# tRNA N6-adenosine threonylcarbamoyltransferase (gpe-1), Neurospora crassa [Q7S745]

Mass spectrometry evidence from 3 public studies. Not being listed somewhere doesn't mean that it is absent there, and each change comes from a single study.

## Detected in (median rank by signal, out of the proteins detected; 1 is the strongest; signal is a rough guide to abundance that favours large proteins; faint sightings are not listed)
- conidia; no. 1500 of 3600 (1 study)
- cultured cells; no. 1900 of 3200 (2 studies, 1500 to 2200)
- mycelium; no. 2000 of 3600 (1 study)